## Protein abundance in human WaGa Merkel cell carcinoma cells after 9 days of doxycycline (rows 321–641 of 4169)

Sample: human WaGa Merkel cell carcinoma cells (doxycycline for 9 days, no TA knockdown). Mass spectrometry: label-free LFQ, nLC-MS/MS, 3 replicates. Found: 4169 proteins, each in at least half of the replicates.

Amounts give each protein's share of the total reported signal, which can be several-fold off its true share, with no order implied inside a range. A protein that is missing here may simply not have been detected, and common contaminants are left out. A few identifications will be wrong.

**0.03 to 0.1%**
* Cytosolic acyl coenzyme A thioester hydrolase (ACOT7) [O00154]
* Actin-like protein 6A (ACTL6A) [O96019]
* Actin-related protein 3 (ACTR3) [P61158]
* Adenosine kinase (ADK) [P55263]
* Afadin (AFDN) [P55196]
* Neuroblast differentiation-associated protein AHNAK (AHNAK) [Q09666]
* Activator of 90 kDa heat shock protein ATPase homolog 1 (AHSA1) [O95433]
* Adenylate kinase 2, mitochondrial (AK2) [P54819]
* Aldo-keto reductase family 1 member A1 (AKR1A1) [P14550]
* Aldo-keto reductase family 1 member B1 (AKR1B1) [P15121]
* Delta-1-pyrroline-5-carboxylate synthase (ALDH18A1) [P54886]
* Acidic leucine-rich nuclear phosphoprotein 32 family member B (ANP32B) [Q92688]
* Annexin A6 (ANXA6) [P08133]
* AP-2 complex subunit beta (AP2B1) [P63010]
* Adipocyte plasma membrane-associated protein (APMAP) [Q9HDC9]
* ADP-ribosylation factor 1 (ARF1/ARF3) [P84077]
* Rho GTPase-activating protein 1 (ARHGAP1) [Q07960]
* Actin-related protein 2/3 complex subunit 1A (ARPC1A) [Q92747]
* ATP synthase peripheral stalk subunit b, mitochondrial (ATP5PB) [P24539]
* ATP synthase peripheral stalk subunit OSCP, mitochondrial (ATP5PO) [P48047]
* Advillin (AVIL) [O75366]
* Branched-chain-amino-acid aminotransferase, mitochondrial (BCAT2) [O15382]
* Bcl-2-associated transcription factor 1 (BCLAF1) [Q9NYF8]
* Calcyclin-binding protein (CACYBP) [Q9HB71]
* Adenylyl cyclase-associated protein 1 (CAP1) [Q01518]
* Caprin-1 (CAPRIN1) [Q14444]
* F-actin-capping protein subunit alpha-1 (CAPZA1) [P52907]
* Chromobox protein homolog 3 (CBX3) [Q13185]
* Chromobox protein homolog 5 (CBX5) [P45973]
* Cell cycle and apoptosis regulator protein 2 (CCAR2) [Q8N163]
* Cell division cycle 5-like protein (CDC5L) [Q99459]
* Cyclin-dependent kinase 1 (CDK1) [P06493]
* Cold-inducible RNA-binding protein (CIRBP) [Q14011]
* Creatine kinase U-type, mitochondrial (CKMT1A) [P12532]
* Chloride intracellular channel protein 4 (CLIC4) [Q9Y696]
* CCR4-NOT transcription complex subunit 1 (CNOT1) [A5YKK6]
* Coatomer subunit beta (COPB1) [P53618]
* Coatomer subunit beta' (COPB2) [P35606]
* Coatomer subunit gamma-1 (COPG1) [Q9Y678]
* Carboxypeptidase E (CPE) [P16870]
* Copine-3 (CPNE3) [O75131]
* Cellular retinoic acid-binding protein 1 (CRABP1) [P29762]
* Dihydropyrimidinase-related protein 1 (CRMP1) [Q14194]
* Catenin alpha-1 (CTNNA1) [P35221]
* CTP synthase 1 (CTPS1) [P17812]
* Protein CutA (CUTA) [O60888]
* NADH-cytochrome b5 reductase 1 (CYB5R1) [Q9UHQ9]
* NADH-cytochrome b5 reductase 3 (CYB5R3) [P00387]
* Dolichyl-diphosphooligosaccharide--protein glycosyltransferase 48 kDa subunit (DDOST) [P39656]
* ATP-dependent RNA helicase DDX39A (DDX39A) [O00148]
* Probable ATP-dependent RNA helicase DDX6 (DDX6) [P26196]
* Dihydrolipoyllysine-residue acetyltransferase component of pyruvate dehydrogenase complex, mitochondrial (DLAT) [P10515]
* Dynamin-1-like protein (DNM1L) [O00429]
* Dynamin-2 (DNM2) [P50570]
* Dihydropyrimidinase-related protein 2 (DPYSL2) [Q16555]
* Dihydropyrimidinase-related protein 5 (DPYSL5) [Q9BPU6]
* Destrin (DSTN) [P60981]
* Deoxyuridine 5'-triphosphate nucleotidohydrolase, mitochondrial (DUT) [P33316]
* Cytoplasmic dynein 1 light intermediate chain 1 (DYNC1LI1) [Q9Y6G9]
* Dynein light chain 2, cytoplasmic (DYNLL2) [Q96FJ2]
* Elongation factor 1-beta (EEF1B2) [P24534]
* Elongation factor 1-delta (EEF1D) [P29692]
* Eukaryotic translation initiation factor 2 subunit 1 (EIF2S1) [P05198]
* Eukaryotic translation initiation factor 2 subunit 3 (EIF2S3/EIF2S3B) [P41091]
* Eukaryotic translation initiation factor 3 subunit A (EIF3A) [Q14152]
* Eukaryotic translation initiation factor 3 subunit B (EIF3B) [P55884]
* Eukaryotic translation initiation factor 3 subunit C (EIF3C/EIF3CL) [Q99613]
* Eukaryotic translation initiation factor 4 gamma 1 (EIF4G1) [Q04637]
* Eukaryotic translation initiation factor 4 gamma 2 (EIF4G2) [P78344]
* Eukaryotic translation initiation factor 5 (EIF5) [P55010]
* ELAV-like protein 3 (ELAVL3) [Q14576]
* Band 4.1-like protein 3 (EPB41L3) [Q9Y2J2]
* Enhancer of rudimentary homolog (ERH) [P84090]
* S-formylglutathione hydrolase (ESD) [P10768]
* Extended synaptotagmin-1 (ESYT1) [Q9BSJ8]
* Electron transfer flavoprotein subunit alpha, mitochondrial (ETFA) [P13804]
* Electron transfer flavoprotein subunit beta (ETFB) [P38117]
* RNA-binding protein EWS (EWSR1) [Q01844]
* Fatty acid synthase (FASN) [P49327]
* rRNA 2'-O-methyltransferase fibrillarin (FBL) [P22087]
* Flap endonuclease 1 (FEN1) [P39748]
* Filamin-A (FLNA) [P21333]
* Ras GTPase-activating protein-binding protein 1 (G3BP1) [Q13283]
* Glycine--tRNA ligase (GARS1) [P41250]
* Rab GDP dissociation inhibitor alpha (GDI1) [P31150]
* Gamma-glutamyl hydrolase (GGH) [Q92820]
* Glutamate dehydrogenase 1, mitochondrial (GLUD1/GLUD2) [P00367]
* Guanine nucleotide-binding protein G(i) subunit alpha-2 (GNAI2) [P04899]
* Guanine nucleotide-binding protein G(I)/G(S)/G(T) subunit beta-1 (GNB1) [P62873]
* Glycerol-3-phosphate dehydrogenase, mitochondrial (GPD2) [P43304]
* Trifunctional enzyme subunit alpha, mitochondrial (HADHA) [P40939]
* Hexokinase-1 (HK1) [P19367]
* Heterogeneous nuclear ribonucleoprotein D-like (HNRNPDL) [O14979]
* Heterogeneous nuclear ribonucleoprotein F (HNRNPF) [P52597]
* Hypoxanthine-guanine phosphoribosyltransferase (HPRT1) [P00492]
* Heat shock 70 kDa protein 4 (HSPA4) [P34932]
* Importin-5 (IPO5) [O00410]
* Lysine--tRNA ligase (KARS1) [Q15046]
* Lysine-specific histone demethylase 1A (KDM1A) [O60341]
* Kinesin-like protein KIF1A (KIF1A) [Q12756]
* Kinesin-like protein KIF2C (KIF2C) [Q99661]
* Kinesin-1 heavy chain (KIF5B) [P33176]
* Kinesin light chain 1 (KLC1) [Q07866]
* Keratin, type I cytoskeletal 18 (KRT18) [P05783]
* Kinectin (KTN1) [Q86UP2]
* DNA ligase 1 (LIG1) [P18858]
* Lamin-B2 (LMNB2) [Q03252]
* Leucine-rich repeat-containing protein 47 (LRRC47) [Q8N1G4]
* Leucine-rich repeat-containing protein 59 (LRRC59) [Q96AG4]
* Putative RNA-binding protein Luc7-like 2 (LUC7L2) [Q9Y383]
* Core histone macro-H2A.1 (MACROH2A1) [O75367]
* NAD-dependent malic enzyme, mitochondrial (ME2) [P23368]
* Mitochondrial carrier homolog 2 (MTCH2) [Q9Y6C9]
* Exosome RNA helicase MTR4 (MTREX) [P42285]
* Myosin-10 (MYH10) [P35580]
* Myosin light polypeptide 6 (MYL6) [P60660]
* Unconventional myosin-Ib (MYO1B) [O43795]
* Unconventional myosin-VI (MYO6) [Q9UM54]
* N-alpha-acetyltransferase 15, NatA auxiliary subunit (NAA15) [Q9BXJ9]
* Nascent polypeptide-associated complex subunit alpha, muscle-specific form (NACA) [E9PAV3]
* Nucleosome assembly protein 1-like 1 (NAP1L1) [P55209]
* Nucleosome assembly protein 1-like 4 (NAP1L4) [Q99733]
* Asparagine--tRNA ligase, cytoplasmic (NARS1) [O43776]
* Nucleoside diphosphate kinase A (NME1) [P15531]
* NAD(P) transhydrogenase, mitochondrial (NNT) [Q13423]
* Nucleolar protein 56 (NOP56) [O00567]
* Nucleolar protein 58 (NOP58) [Q9Y2X3]
* Vesicle-fusing ATPase (NSF) [P46459]
* 5'-nucleotidase domain-containing protein 3 (NT5DC3) [Q86UY8]
* Nuclear migration protein nudC (NUDC) [Q9Y266]
* NudC domain-containing protein 1 (NUDCD1) [Q96RS6]
* Cleavage and polyadenylation specificity factor subunit 5 (NUDT21) [O43809]
* Nuclear mitotic apparatus protein 1 (NUMA1) [Q14980]
* Nuclear pore membrane glycoprotein 210 (NUP210) [Q8TEM1]
* Nuclear pore complex protein Nup93 (NUP93) [Q8N1F7]
* Phosphoenolpyruvate carboxykinase [GTP], mitochondrial (PCK2) [Q16822]
* Protein-L-isoaspartate(D-aspartate) O-methyltransferase (PCMT1) [P22061]
* Pyruvate dehydrogenase E1 component subunit alpha, somatic form, mitochondrial (PDHA1) [P08559]
* Pyruvate dehydrogenase E1 component subunit beta, mitochondrial (PDHB) [P11177]
* Protein disulfide-isomerase A6 (PDIA6) [Q15084]
* Xaa-Pro dipeptidase (PEPD) [P12955]
* ATP-dependent 6-phosphofructokinase, liver type (PFKL) [P17858]
* ATP-dependent 6-phosphofructokinase, platelet type (PFKP) [Q01813]
* 6-phosphogluconate dehydrogenase, decarboxylating (PGD) [P52209]
* 6-phosphogluconolactonase (PGLS) [O95336]
* POTE ankyrin domain family member E (POTEE/POTEF/POTEI/…) [Q6S8J3]
* Inorganic pyrophosphatase 2, mitochondrial (PPA2) [Q9H2U2]
* Peptidyl-prolyl cis-trans isomerase B (PPIB) [P23284]
* Thioredoxin-dependent peroxide reductase, mitochondrial (PRDX3) [P30048]
* Peroxiredoxin-6 (PRDX6) [P30041]
* Prolyl endopeptidase (PREP) [P48147]
* Ribose-phosphate pyrophosphokinase 1 (PRPS1) [P60891]
* Prosaposin (PSAP) [P07602]
* Proteasome subunit alpha type-1 (PSMA1) [P25786]
* Proteasome subunit alpha type-3 (PSMA3) [P25788]
* Proteasome subunit alpha type-4 (PSMA4) [P25789]
* Proteasome subunit alpha type-5 (PSMA5) [P28066]
* Proteasome subunit alpha type-6 (PSMA6) [P60900]
* Proteasome subunit beta type-1 (PSMB1) [P20618]
* Proteasome subunit beta type-2 (PSMB2) [P49721]
* Proteasome subunit beta type-5 (PSMB5) [P28074]
* 26S proteasome regulatory subunit 4 (PSMC1) [P62191]
* 26S proteasome regulatory subunit 7 (PSMC2) [P35998]
* 26S proteasome regulatory subunit 6A (PSMC3) [P17980]
* 26S proteasome regulatory subunit 6B (PSMC4) [P43686]
* 26S proteasome regulatory subunit 8 (PSMC5) [P62195]
* 26S proteasome regulatory subunit 10B (PSMC6) [P62333]
* 26S proteasome non-ATPase regulatory subunit 1 (PSMD1) [Q99460]
* 26S proteasome non-ATPase regulatory subunit 13 (PSMD13) [Q9UNM6]
* 26S proteasome non-ATPase regulatory subunit 3 (PSMD3) [O43242]
* 26S proteasome non-ATPase regulatory subunit 5 (PSMD5) [Q16401]
* Proteasome activator complex subunit 2 (PSME2) [Q9UL46]
* Paraspeckle component 1 (PSPC1) [Q8WXF1]
* Poly(U)-binding-splicing factor PUF60 (PUF60) [Q9UHX1]
* Glycogen phosphorylase, brain form (PYGB) [P11216]
* Ras-related protein Rab-10 (RAB10) [P61026]
* Ras-related protein Rab-14 (RAB14) [P61106]
* Ras-related protein Rab-1B (RAB1B/RAB1C) [Q9H0U4]
* Ras-related protein Rab-2A (RAB2A) [P61019]
* Ras-related protein Rab-7a (RAB7A) [P51149]
* UV excision repair protein RAD23 homolog B (RAD23B) [P54727]
* RNA-binding protein Raly (RALY) [Q9UKM9]
* E3 SUMO-protein ligase RanBP2 (RANBP2) [P49792]
* Ran GTPase-activating protein 1 (RANGAP1) [P46060]
* Arginine--tRNA ligase, cytoplasmic (RARS1) [P54136]
* RNA-binding protein 14 (RBM14) [Q96PK6]
* RNA-binding protein 3 (RBM3) [P98179]
* RNA-binding protein 39 (RBM39) [Q14498]
* ATP-dependent DNA helicase Q1 (RECQL) [P46063]
* Ribonuclease inhibitor (RNH1) [P13489]
* RNA-binding protein RO60 (RO60) [P10155]
* Replication protein A 70 kDa DNA-binding subunit (RPA1) [P27694]
* Replication protein A 14 kDa subunit (RPA3) [P35244]
* Large ribosomal subunit protein uL16 (RPL10) [P27635]
* Large ribosomal subunit protein uL1 (RPL10A) [P62906]
* Large ribosomal subunit protein eL13 (RPL13) [P26373]
* Large ribosomal subunit protein uL22 (RPL17) [P18621]
* Large ribosomal subunit protein eL21 (RPL21) [P46778]
* Large ribosomal subunit protein eL22 (RPL22) [P35268]
* Large ribosomal subunit protein uL14 (RPL23) [P62829]
* Large ribosomal subunit protein eL24 (RPL24) [P83731]
* Large ribosomal subunit protein eL38 (RPL38) [P63173]
* Large ribosomal subunit protein eL6 (RPL6) [Q02878]
* Large ribosomal subunit protein uL30 (RPL7) [P18124]
* Large ribosomal subunit protein eL8 (RPL7A) [P62424]
* Regulation of nuclear pre-mRNA domain-containing protein 1B (RPRD1B) [Q9NQG5]
* Small ribosomal subunit protein eS10 (RPS10/RPS10P5) [P46783]
* Small ribosomal subunit protein uS17 (RPS11) [P62280]
* Small ribosomal subunit protein uS15 (RPS13) [P62277]
* Small ribosomal subunit protein uS9 (RPS16) [P62249]
* Small ribosomal subunit protein eS17 (RPS17) [P08708]
* Small ribosomal subunit protein uS13 (RPS18) [P62269]
* Small ribosomal subunit protein uS5 (RPS2) [P15880]
* Small ribosomal subunit protein uS10 (RPS20) [P60866]
* Small ribosomal subunit protein eS25 (RPS25) [P62851]
* Small ribosomal subunit protein eS26 (RPS26/RPS26P11) [P62854]
* RNA-splicing ligase RtcB homolog (RTCB) [Q9Y3I0]
* RNA transcription, translation and transport factor protein (RTRAF) [Q9Y224]
* RuvB-like 1 (RUVBL1) [Q9Y265]
* RuvB-like 2 (RUVBL2) [Q9Y230]
* Scaffold attachment factor B1 (SAFB) [Q15424]
* SAP domain-containing ribonucleoprotein (SARNP) [P82979]
* Serine--tRNA ligase, cytoplasmic (SARS1) [P49591]
* Spliceosome associated factor 3, U4/U6 recycling protein (SART3) [Q15020]
* Protein transport protein Sec23B (SEC23B) [Q15437]
* SERPINE1 mRNA-binding protein 1 (SERBP1) [Q8NC51]
* Splicing factor 3A subunit 3 (SF3A3) [Q12874]
* Splicing factor 3B subunit 2 (SF3B2) [Q13435]
* 14-3-3 protein sigma (SFN) [P31947]
* Serine hydroxymethyltransferase, mitochondrial (SHMT2) [P34897]
* Mitochondrial 2-oxoglutarate/malate carrier protein (SLC25A11) [Q02978]
* ADP/ATP translocase 1 (SLC25A4) [P12235]
* Amino acid transporter heavy chain SLC3A2 (SLC3A2) [P08195]
* SWI/SNF-related matrix-associated actin-dependent regulator of chromatin subfamily A member 4 (SMARCA4) [P51532]
* Structural maintenance of chromosomes protein 2 (SMC2) [O95347]
* Structural maintenance of chromosomes protein 3 (SMC3) [Q9UQE7]
* Structural maintenance of chromosomes protein 4 (SMC4) [Q9NTJ3]
* Structural maintenance of chromosomes flexible hinge domain-containing protein 1 (SMCHD1) [A6NHR9]
* U1 small nuclear ribonucleoprotein 70 kDa (SNRNP70) [P08621]
* Small nuclear ribonucleoprotein Sm D2 (SNRPD2) [P62316]
* Small nuclear ribonucleoprotein E (SNRPE) [P62304]
* Signal recognition particle 14 kDa protein (SRP14) [P37108]
* Signal recognition particle 9 kDa protein (SRP9) [P49458]
* Serine/arginine repetitive matrix protein 2 (SRRM2) [Q9UQ35]
* Serine/arginine-rich splicing factor 2 (SRSF2) [Q01130]
* Serine/arginine-rich splicing factor 7 (SRSF7) [Q16629]
* Signal transducer and activator of transcription 3 (STAT3) [P40763]
* Stomatin-like protein 2, mitochondrial (STOML2) [Q9UJZ1]
* Syntaxin-binding protein 1 (STXBP1) [P61764]
* TAR DNA-binding protein 43 (TARDBP) [Q13148]
* Tubulin-specific chaperone A (TBCA) [O75347]
* Transcription elongation regulator 1 (TCERG1) [O14776]
* Mitochondrial import inner membrane translocase subunit TIM44 (TIMM44) [O43615]
* Talin-1 (TLN1) [Q9Y490]
* Transportin-2 (TNPO2) [O14787]
* Mitochondrial import receptor subunit TOM70 (TOMM70) [O94826]
* DNA topoisomerase 2-beta (TOP2B) [Q02880]
* Tumor protein D52 (TPD52) [P55327]
* Tumor protein D54 (TPD52L2) [O43399]
* Tropomyosin alpha-4 chain (TPM4) [P67936]
* Heat shock protein 75 kDa, mitochondrial (TRAP1) [Q12931]
* Tubulin--tyrosine ligase-like protein 12 (TTLL12) [Q14166]
* Thioredoxin domain-containing protein 5 (TXNDC5) [Q8NBS9]
* Thioredoxin reductase 1, cytoplasmic (TXNRD1) [Q16881]
* Splicing factor U2AF 35 kDa subunit (U2AF1/U2AF1L4) [Q01081]
* Ubiquitin-associated protein 2-like (UBAP2L) [Q14157]
* Ubiquitin-conjugating enzyme E2 variant 2 (UBE2V2) [Q15819]
* E3 ubiquitin-protein ligase UBR4 (UBR4) [Q5T4S7]
* UDP-glucose:glycoprotein glucosyltransferase 1 (UGGT1) [Q9NYU2]
* Regulator of nonsense transcripts 1 (UPF1) [Q92900]
* Cytochrome b-c1 complex subunit 2, mitochondrial (UQCRC2) [P22695]
* Ubiquitin carboxyl-terminal hydrolase 14 (USP14) [P54578]
* Ubiquitin carboxyl-terminal hydrolase 5 (USP5) [P45974]
* Ubiquitin carboxyl-terminal hydrolase 7 (USP7) [Q93009]
* Non-selective voltage-gated ion channel VDAC1 (VDAC1) [P21796]
* Vacuolar protein sorting-associated protein 35 (VPS35) [Q96QK1]
* Exportin-5 (XPO5) [Q9HAV4]
* Exportin-T (XPOT) [O43592]
* 5'-3' exoribonuclease 2 (XRN2) [Q9H0D6]
* Tyrosine--tRNA ligase, cytoplasmic (YARS1) [P54577]
* 14-3-3 protein gamma (YWHAG) [P61981]
* 14-3-3 protein eta (YWHAH) [Q04917]

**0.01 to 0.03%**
* ATP-binding cassette sub-family F member 1 (ABCF1) [Q8NE71]
* Alcohol dehydrogenase class-3 (ADH5) [P11766]
* Aldehyde dehydrogenase family 3 member A2 (ALDH3A2) [P51648]
* Methylmalonate-semialdehyde/malonate-semialdehyde dehydrogenase [acylating], mitochondrial (ALDH6A1) [Q02252]
* Actin-related protein 2/3 complex subunit 2 (ARPC2) [O15144]
* ATP synthase F(0) complex subunit f, mitochondrial (ATP5MF) [P56134]
* V-type proton ATPase catalytic subunit A (ATP6V1A) [P38606]
* F-actin-capping protein subunit beta (CAPZB) [P47756]
* Cysteine--tRNA ligase, cytoplasmic (CARS1) [P49589]
* Cleavage and polyadenylation specificity factor subunit 6 (CPSF6) [Q16630]
* L-xylulose reductase (DCXR) [Q7Z4W1]
* ATP-dependent RNA helicase DDX42 (DDX42) [Q86XP3]
* DnaJ homolog subfamily A member 1 (DNAJA1) [P31689]
* Endoplasmic reticulum resident protein 29 (ERP29) [P30040]
* N-acetylglucosamine-6-sulfatase (GNS) [P15586]
* Histidine--tRNA ligase, cytoplasmic (HARS1) [P12081]
* Hepatoma-derived growth factor (HDGF) [P51858]
* Cation-independent mannose-6-phosphate receptor (IGF2R) [P11717]
* Inosine-5'-monophosphate dehydrogenase 2 (IMPDH2) [P12268]
* Keratin, type I cytoskeletal 19 (KRT19) [P08727]
* Luc7-like protein 3 (LUC7L3) [O95232]
* Microtubule-associated protein RP/EB family member 1 (MAPRE1) [Q15691]
* RNA cytosine C(5)-methyltransferase NSUN2 (NSUN2) [Q08J23]
* Programmed cell death protein 5 (PDCD5) [O14737]
* Programmed cell death 6-interacting protein (PDCD6IP) [Q8WUM4]
* Sister chromatid cohesion protein PDS5 homolog A (PDS5A) [Q29RF7]
* Protein phosphatase 1G (PPM1G) [O15355]
* Proteasome subunit alpha type-2 (PSMA2) [P25787]
* Ras-related protein Rab-6A (RAB6A) [P20340]
* Transforming protein RhoA (RHOA/RHOC) [P61586]
* Small ribosomal subunit protein uS11 (RPS14) [P62263]
* WD40 repeat-containing protein SMU1 (SMU1) [Q2TAY7]
* Serine-threonine kinase receptor-associated protein (STRAP) [Q9Y3F4]
* Thioredoxin-related transmembrane protein 1 (TMX1) [Q9H3N1]
* NEDD8-activating enzyme E1 catalytic subunit (UBA3) [Q8TBC4]
* SUMO-conjugating enzyme UBC9 (UBE2I) [P63279]
* Serine/threonine-protein kinase VRK1 (VRK1) [Q99986]
* Vacuolar protein sorting-associated protein VTA1 homolog (VTA1) [Q9NP79]
* Tryptophan--tRNA ligase, cytoplasmic (WARS1) [P23381]